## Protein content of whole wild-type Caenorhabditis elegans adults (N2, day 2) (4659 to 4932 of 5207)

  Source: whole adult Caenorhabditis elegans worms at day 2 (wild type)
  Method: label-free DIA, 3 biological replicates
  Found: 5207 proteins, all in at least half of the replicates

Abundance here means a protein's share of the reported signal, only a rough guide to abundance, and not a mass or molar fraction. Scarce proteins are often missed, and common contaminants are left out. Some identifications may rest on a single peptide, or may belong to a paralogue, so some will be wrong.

Putative sarcosine oxidase (C15B12.1): 3.7 ppm; UMP-CMP kinase 2 (F40F8.1): 3.7 ppm, found in 2 of 3; Histone deacetylase domain-containing protein (hda-5): 3.7 ppm; Integral membrane protein (spe-46): 3.7 ppm; Activin_recp domain-containing protein (CELE_W05H12.1): 3.7 ppm; 5'-AMP-activated protein kinase subunit beta-1 (aakb-1): 3.7 ppm; Calcipressin-like protein (rcan-1): 3.7 ppm; Liprin-alpha (syd-2): 3.7 ppm; CUB domain-containing protein (CELE_T28D6.5): 3.7 ppm; SCAVenger receptor (CD36 family) related (scav-4): 3.7 ppm; Na(+)/H(+) exchanger protein 7 (pbo-4): 3.7 ppm; GM2 Activator Protein family member (gmap-2): 3.7 ppm; Protein kish (popl-7): 3.7 ppm; Fungal lipase-type domain-containing protein (C40H1.7): 3.7 ppm; Uncharacterized protein T19C3.2 (T19C3.2): 3.7 ppm; BON domain-containing protein (CELE_Y71F9AR.4): 3.6 ppm; Vacuolar protein sorting-associated protein 11 homolog (vps-11): 3.6 ppm; BPTI/Kunitz inhibitor domain-containing protein (CELE_Y43F8B.3): 3.6 ppm; Solute carrier family 12 protein B0303.11 (B0303.11): 3.6 ppm; Leprecan-like alpha-helical domain-containing protein (CELE_Y73F8A.26): 3.6 ppm; Headcase N-terminal domain-containing protein (B0238.9): 3.6 ppm.
ubiquitinyl hydrolase 1 (duo-1): 3.6 ppm, found in 2 of 3; DUF19 domain-containing protein (nspg-12): 3.6 ppm; Uncharacterized protein (CELE_Y49A10A.2): 3.6 ppm; UBA domain-containing protein (CELE_F49C12.9): 3.6 ppm; IBR domain-containing protein (CELE_F26F12.3): 3.6 ppm, found in 2 of 3; CENP-C-like protein HCP-4 (hcp-4): 3.6 ppm; TBC1 domain family member 23 (tbc-1): 3.6 ppm; maleylacetoacetate isomerase (gst-43): 3.6 ppm; LIPaSe related (lips-15): 3.6 ppm, found in 2 of 3; alpha-1,2-Mannosidase (CELE_ZC506.1): 3.5 ppm; peptidyl-tRNA hydrolase (CELE_Y94H6A.12): 3.5 ppm; ZZ-type domain-containing protein (sqst-1): 3.5 ppm; Choline kinase A2 (cka-2): 3.5 ppm; Flavin-containing monooxygenase (C46H11.2): 3.5 ppm; Chitin-binding type-2 domain-containing protein (CELE_Y48G1C.13): 3.5 ppm; Large neutral amino acids transporter small subunit 1 (aat-3): 3.5 ppm, found in 2 of 3; Maternal uncoordinated protein 2 (mau-2): 3.5 ppm; AP complex mu/sigma subunit domain-containing protein (aps-3): 3.5 ppm, found in 2 of 3; UPF0235 protein (CELE_W01A8.2): 3.5 ppm; FTH domain-containing protein (CELE_F16H6.10): 3.5 ppm, found in 2 of 3; WD_REPEATS_REGION domain-containing protein (swan-2): 3.5 ppm.
Dolichyl pyrophosphate Glc1Man9GlcNAc2 alpha-1,3-glucosyltransferase (algn-8): 3.5 ppm, found in 2 of 3; CAB39 protein (CELE_F56A8.9): 3.4 ppm; pantothenate kinase (pnk-1): 3.4 ppm; Regulator of microtubule dynamics protein 1 (rmd-3): 3.4 ppm; DUF19 domain-containing protein (CELE_F35F10.5): 3.4 ppm; 1-phosphatidylinositol 4,5-bisphosphate phosphodiesterase beta egl-8 (egl-8): 3.4 ppm; Rho-GAP domain-containing protein (ocrl-1): 3.4 ppm; Resistance to inhibitors of cholinesterase protein 3 (ric-3): 3.4 ppm; G Protein, Alpha subunit (gpa-17): 3.4 ppm; Matrix non-peptidase homolog 1 (mnp-1): 3.4 ppm; UDP-glucuronosyltransferase (ugt-61): 3.4 ppm; EGF-like domain-containing protein (C09F9.2): 3.4 ppm; EF-hand domain-containing protein (CELE_F43B10.1): 3.4 ppm, found in 2 of 3; SET domain-containing protein (CELE_T11G6.5): 3.4 ppm; Uncharacterized protein (CELE_Y39B6A.10): 3.4 ppm; HEAT repeat-containing protein 5B (soap-1): 3.4 ppm; Macrophage migration inhibitory factor (mif-4): 3.3 ppm, found in 2 of 3; Domain of unknown function WSN domain-containing protein (CELE_M70.3): 3.3 ppm; J domain-containing protein (dnj-18): 3.3 ppm; UPAR/Ly6 domain-containing protein (CELE_ZK863.8): 3.3 ppm; LRRCT domain-containing protein (lron-3): 3.3 ppm.
UDP-N-acetylglucosamine transferase subunit ALG14 (algn-14): 3.3 ppm; Extracellular superoxide dismutase [Cu-Zn] (sod-4): 3.3 ppm; Protein asunder (ints-13): 3.3 ppm, found in 2 of 3; Protein regulator of cytokinesis 1 (spd-1): 3.3 ppm; DUF1248 domain-containing protein (C03G6.17): 3.3 ppm; ADP/ATP translocase (C47E12.2): 3.3 ppm; Probable peptidyl-glycine alpha-amidating monooxygenase pamn-1 (pamn-1): 3.3 ppm; Condensin complex subunit capg-1 (capg-1): 3.3 ppm; RNA polymerase II-associated factor 1 homolog (tag-343): 3.3 ppm; START domain-containing protein (tag-340): 3.2 ppm; UDENN domain-containing protein (CELE_T26A5.6): 3.2 ppm; Xylosylprotein 4-beta-galactosyltransferase (sqv-3): 3.2 ppm; Uncharacterized protein (CELE_W05F2.4): 3.2 ppm, found in 2 of 3; alpha-1,2-Mannosidase (CELE_F10C2.5): 3.2 ppm, found in 2 of 3; Probable thioredoxin-2 (trx-2): 3.2 ppm; BPTI/Kunitz inhibitor domain-containing protein (tag-290): 3.2 ppm; Cytochrome P450 (cyp-13a12): 3.2 ppm, found in 2 of 3; Serine/threonine-protein kinase smg-1 (smg-1): 3.2 ppm, found in 2 of 3; Phosphatidylinositol-3,5-bisphosphate 3-phosphatase mtm-1 (mtm-1): 3.2 ppm; aralkylamine N-acetyltransferase (CELE_R13D11.4): 3.2 ppm; U1-type domain-containing protein (wbp-4): 3.2 ppm.
CaDmium Responsive (cdr-1): 3.2 ppm; non-specific serine/threonine protein kinase (kin-4): 3.2 ppm; DUF4105 domain-containing protein (CELE_W10G11.19): 3.2 ppm; Cyclin-Y (cyy-1): 3.1 ppm; Acyl-CoA thioesterase-like C-terminal domain-containing protein (CELE_D2021.4): 3.1 ppm, found in 2 of 3; DUF19 domain-containing protein (C46C2.5): 3.1 ppm; OCEL domain-containing protein (ell-1): 3.1 ppm; AP-3 complex subunit beta (apb-3): 3.1 ppm; F-box domain-containing protein (CELE_T10E9.1): 3.1 ppm; PX domain-containing protein (rskd-1): 3.1 ppm; Abi_C domain-containing protein (rsbp-1): 3.1 ppm; Acyl-CoA-binding domain-containing protein 6 (acbp-5): 3.1 ppm; MOB kinase activator-like 3 (mob-3): 3.1 ppm; Mediator of RNA polymerase II transcription subunit 6 (mdt-6): 3.1 ppm; CHCH domain-containing protein (CELE_T20D3.14): 3.1 ppm; Tyrosine-protein phosphatase domain-containing protein (spe-54): 3.1 ppm; G-patch domain-containing protein (CELE_Y55D9A.2): 3.1 ppm; Probable V-type proton ATPase subunit H 1 (vha-18): 3.1 ppm; Sulfhydryl oxidase (CELE_T10H10.2): 3.1 ppm; PUM-HD domain-containing protein (puf-8): 3.1 ppm; t-SNARE coiled-coil homology domain-containing protein (syx-16): 3.1 ppm.
TLC domain-containing protein fld-1 (fld-1): 3.1 ppm; Phosphoglycolate phosphatase (nanp-1): 3.1 ppm; Protein sumv-2 (sumv-2): 3.1 ppm; Phospholipase A2-like protein Y52B11A.8 (Y52B11A.8): 3.1 ppm, found in 2 of 3; Acyl-CoA thioesterase II (CELE_F25E2.3): 3.1 ppm; Transcription elongation factor B polypeptide 3 (tceb-3): 3 ppm; WW domain-containing protein (CELE_Y92H12BM.1): 3 ppm; GTP exchange factor for ARFs 1 (grp-1): 3 ppm; DUF19 domain-containing protein (nspg-8): 3 ppm; DUF19 domain-containing protein (nspg-11): 3 ppm; Hyphal_reg_CWP domain-containing protein (C26G2.2): 3 ppm; AAA+ ATPase domain-containing protein (CELE_Y53F4B.9): 3 ppm; Ribonuclease H (CELE_Y6D1A.1): 3 ppm; C-type lectin domain-containing protein (clec-80): 3 ppm; E3 ubiquitin-protein ligase kcmf-1 (kcmf-1): 3 ppm; Saposin B-type domain-containing protein (spp-13): 3 ppm; Uncharacterized protein (CELE_ZK154.4): 3 ppm; Nicotinamide/nicotinic acid mononucleotide adenylyltransferase 2 (nmat-2): 3 ppm; Survival motor neuron protein (smn-1): 3 ppm; Alcohol dehydrogenase transcription factor myb/sant-like protein (madf-3): 3 ppm, found in 2 of 3; Uncharacterized protein (CELE_Y46G5A.14): 3 ppm.
tRNA N(3)-methylcytidine methyltransferase (metl-6): 2.9 ppm; Endo-beta-N-acetylglucosaminidase (eng-1): 2.9 ppm; Synaptojanin (unc-26): 2.9 ppm; Protein sumv-1 (sumv-1): 2.9 ppm; Protein cab-1 (cab-1): 2.9 ppm; Methionine--tRNA ligase, mitochondrial (mars-2): 2.9 ppm; PH domain-containing protein (CELE_F22G12.5): 2.9 ppm; Frataxin, mitochondrial (frh-1): 2.9 ppm; Carboxylesterase type B domain-containing protein (cest-9.1): 2.9 ppm; INSulin related (ins-34): 2.8 ppm; Major sperm protein (CELE_T23F11.2): 2.8 ppm; PPM-type phosphatase domain-containing protein (ppm-1.d): 2.8 ppm; Proline-rich protein PRCC (prcc-1): 2.8 ppm; UnCoupling Protein (Mitochondrial substrate carrier) (ucp-4): 2.8 ppm; Flo11 domain-containing protein (CELE_M28.10): 2.8 ppm; Vacuolar protein sorting-associated protein 51 homolog (vps-51): 2.8 ppm; Zinc finger protein dpff-1 (dpff-1): 2.8 ppm; Enoyl-CoA hydratase (ech-3): 2.8 ppm; CCDC93 N-terminal domain-containing protein (C16A11.2): 2.8 ppm; S1 motif domain-containing protein (CELE_ZK973.1): 2.8 ppm; DAF-15 (daf-15): 2.8 ppm.
C2H2-type domain-containing protein (gsox-1): 2.8 ppm, found in 2 of 3; Trafficking protein particle complex subunit (trpp-1): 2.8 ppm; Probable 26S proteasome regulatory subunit rpn-6.2 (rpn-6.2): 2.8 ppm, found in 2 of 3; DUF19 domain-containing protein (CELE_K10C2.8): 2.8 ppm, found in 2 of 3; Protein FAM32A (CELE_K01G5.8): 2.7 ppm, found in 2 of 3; Set1/Ash2 histone methyltransferase complex subunit ash-2 (ash-2): 2.7 ppm; Sex-determining protein fem-1 (fem-1): 2.7 ppm; Probable inactive acireductone dioxygenase 2 (K07E1.1): 2.7 ppm; Breast cancer type 2 susceptibility protein homolog (CELE_K01H12.4): 2.7 ppm; Nuclear speckle splicing regulatory protein 1 homolog (ccdc-55): 2.7 ppm; Movement protein (B0001.7): 2.7 ppm; Tropomodulin (tmd-2): 2.7 ppm; DUF19 domain-containing protein (C08A9.10): 2.7 ppm; Uncharacterized protein (CELE_T06F4.1): 2.7 ppm, found in 2 of 3; Probable DNA polymerase epsilon subunit 2 (pole-2): 2.7 ppm; Sperm-specific class P protein 9/11 (ssp-9/ssp-10/ssp-19): 2.7 ppm, found in 2 of 3; AD domain-containing protein (CELE_D1007.4): 2.7 ppm; diacylglycerol cholinephosphotransferase (cept-2): 2.7 ppm; Putative protein C31H2.4 (C31H2.4): 2.7 ppm; Peptidase A1 domain-containing protein (asp-8): 2.7 ppm, found in 2 of 3; Phospholipid/glycerol acyltransferase domain-containing protein (CELE_M79.2): 2.7 ppm.
BolA family protein (CELE_T12D8.10): 2.6 ppm; RNA-binding protein 5 (rbm-5): 2.6 ppm; Beta-Casp domain-containing protein (ints-9): 2.6 ppm; Mitogen-activated protein kinase pmk-3 (pmk-3): 2.6 ppm, found in 2 of 3; Phorbol-ester/DAG-type domain-containing protein (citk-2): 2.6 ppm; Peroxisomal membrane protein PEX14 (prx-14): 2.6 ppm; Retinoblastoma-binding protein homolog 5 (rbbp-5): 2.6 ppm; Non-specific serine/threonine protein kinase (CELE_F02E8.4): 2.6 ppm; UDP-N-acetylglucosamine--dolichyl-phosphate N-acetylglucosaminephosphotransferase (algn-7): 2.6 ppm; Cyclin-dependent kinase 2 (cdk-2/cdk-11.1/src-2/…): 2.6 ppm; Serine/threonine-protein kinase SULU (kin-18): 2.6 ppm; Putative cytochrome P450 CYP13A2 (cyp-13A2/cyp-13A3): 2.6 ppm; Exportin-T (CELE_T16G12.6): 2.6 ppm; ALG-1 (ain-2): 2.6 ppm; Chromatin complexes subunit BAP18 (CELE_Y43F8C.6): 2.6 ppm, found in 2 of 3; ShKT domain-containing protein (tyr-2): 2.6 ppm; UNC-34 (unc-34): 2.6 ppm; riboflavin kinase (rfk-1): 2.6 ppm; Drf_GBD domain-containing protein (CELE_Y50D4C.5): 2.6 ppm; Myotubularin-related protein 9 (mtm-9): 2.5 ppm; FBA_2 domain-containing protein (CELE_Y45G5AM.3): 2.5 ppm.
BSD domain-containing protein (C16C2.4): 2.5 ppm; G protein-coupled receptor kinase 1 (grk-1): 2.5 ppm; B30.2/SPRY domain-containing protein (hrpu-1): 2.5 ppm; BPTI/Kunitz inhibitor domain-containing protein (CELE_F22E12.1): 2.5 ppm, found in 2 of 3; Tyrosine-protein kinase receptor cam-1 (cam-1): 2.5 ppm; Ammonium transporter (amt-4): 2.5 ppm; Protein kinase domain-containing protein (CELE_T12G3.2): 2.5 ppm; EF-hand domain-containing protein (efhd-1): 2.5 ppm; Peptidase C1A papain C-terminal domain-containing protein (CELE_F32H5.1): 2.5 ppm; CUB-like domain-containing protein (dct-17): 2.5 ppm; protein O-GlcNAcase (oga-1): 2.5 ppm; Cytochrome c oxidase assembly protein COX16 homolog, mitochondrial (cox-16): 2.5 ppm; FCH domain-containing protein (CELE_K02C4.5): 2.5 ppm; Cilia- and flagella-associated protein 157 (CELE_Y45G5AM.7): 2.5 ppm, found in 2 of 3; monoamine oxidase (amx-2): 2.5 ppm; Alpha-catulin (ctn-1): 2.5 ppm; PX domain-containing protein (nish-1): 2.5 ppm; Ras-related protein Rab-21 (rab-21): 2.5 ppm, found in 2 of 3; Putative acid phosphatase 1 (acp-1): 2.5 ppm; Ubiquitin carboxyl-terminal hydrolase (ubh-2): 2.5 ppm, found in 2 of 3; Uncharacterized protein (CELE_Y62F5A.9): 2.4 ppm.
Domain of unknown function DB domain-containing protein (CELE_F26G1.5): 2.4 ppm; Domain of unknown function WSN domain-containing protein (CELE_Y57G7A.6): 2.4 ppm, found in 2 of 3; Protein memo-1 homolog (memo-1): 2.4 ppm; Probable histone H2B 4 (his-48/his-4): 2.4 ppm; Alpha-(1,6)-fucosyltransferase (fut-8): 2.4 ppm; INTegrator complex Subunit homolog (ints-2): 2.4 ppm; Rab-like protein 3 (CELE_Y116A8C.10): 2.4 ppm; Protein kinase domain-containing protein (gakh-1): 2.4 ppm; RING-CH-type domain-containing protein (CELE_F55G1.6): 2.4 ppm; UDENN domain-containing protein (CELE_F53H1.3): 2.4 ppm; Cytochrome-b5 reductase (CELE_Y52B11A.3): 2.4 ppm; Major sperm protein (CELE_ZK354.7): 2.4 ppm, found in 2 of 3; PLCXc domain-containing protein (CELE_F38E9.1): 2.4 ppm, found in 2 of 3; Probable phosphorylase b kinase regulatory subunit alpha (C14B9.8): 2.3 ppm; Sodium/potassium-transporting ATPase subunit alpha (catp-4): 2.3 ppm; Cell death abnormality protein 12 (ced-12): 2.3 ppm, found in 2 of 3; HEPN_LA2681 domain-containing protein (wshc-4): 2.3 ppm, found in 2 of 3; COX assembly mitochondrial protein 2 homolog (C35D10.17): 2.3 ppm; Chloride channel protein (clh-5): 2.3 ppm; GTP-binding protein Rheb homolog 1 (rheb-1): 2.3 ppm; BAR domain-containing protein (CELE_Y47D3A.31): 2.3 ppm.
GSKIP domain-containing protein (C06A12.3): 2.3 ppm, found in 2 of 3; Protein EFR3 homolog (efr-3): 2.3 ppm; OBG-type G domain-containing protein (C26E6.12): 2.3 ppm, found in 2 of 3; FANCD2 (fcd-2): 2.3 ppm, found in 2 of 3; EF-hand domain-containing protein (CELE_T22D1.5): 2.3 ppm, found in 2 of 3; Synaptotagmin-1 (snt-1): 2.3 ppm; SPK domain-containing protein (CELE_T28A8.4): 2.3 ppm; GTL-1 (gtl-1): 2.3 ppm; Septin and tuftelin-interacting protein 1 homolog (stip-1): 2.3 ppm; Integrator complex subunit 7 (ints-7): 2.3 ppm; Mic1 domain-containing protein (CELE_Y50D4A.4): 2.3 ppm; Uncharacterized mitochondrial carrier C16C10.1 (C16C10.1): 2.3 ppm, found in 2 of 3; Phospholipase A(2) (C31H1.5): 2.3 ppm; Solute carrier organic anion transporter family member (CELE_Y32F6B.1): 2.2 ppm; Plus3 domain-containing protein (B0041.8): 2.2 ppm, found in 2 of 3; Ig-like domain-containing protein (avr-15): 2.2 ppm; isopentenyl-diphosphate Delta-isomerase (idi-1): 2.2 ppm; Oxysterol-binding protein (obr-2): 2.2 ppm; E3 ubiquitin-protein ligase makorin (lep-2): 2.2 ppm, found in 2 of 3; Uncharacterized protein B0228.1 (B0228.1): 2.2 ppm; Protein rogdi homolog (H14A12.3): 2.2 ppm.
Hcy-binding domain-containing protein (CELE_T13G4.4): 2.2 ppm; CXXC-type zinc finger protein 1 (cfp-1): 2.2 ppm; BLOC-1-related complex subunit 5 (sam-4): 2.2 ppm; C2H2-type domain-containing protein (ztf-18): 2.2 ppm; MFS domain-containing protein (CELE_T01H3.3): 2.2 ppm; VWFA domain-containing protein (kola-1): 2.2 ppm, found in 2 of 3; Signal transducer and activator of transcription 1 (sta-1): 2.2 ppm; WW domain-containing protein tag-325 (tag-325): 2.2 ppm; RING-type domain-containing protein (B0281.3): 2.1 ppm; PAW domain-containing protein (C04E12.4): 2.1 ppm, found in 2 of 3; Glycosyltransferase family 92 protein (C08B6.3): 2.1 ppm; RING-type domain-containing protein (CELE_Y57A10A.31): 2.1 ppm; C2H2-type domain-containing protein (gro-1): 2.1 ppm; BTB and MATH domain-containing protein 40 (bath-40): 2.1 ppm; t-SNARE coiled-coil homology domain-containing protein (syx-18): 2.1 ppm; Solute carrier family 23 member 2 (C51E3.6): 2.1 ppm, found in 2 of 3; Trehalase (tre-1): 2.1 ppm; Solute carrier family 3 member 2 N-terminal domain-containing protein (CELE_R01B10.3): 2.1 ppm; Alpha-(1,3)-fucosyltransferase fut-1 (fut-1): 2.1 ppm; Ack-related non-receptor tyrosine kinase (ark-1): 2.1 ppm; Uncharacterized protein (B0379.7): 2.1 ppm.
ABC transporter domain-containing protein (wht-7): 2.1 ppm.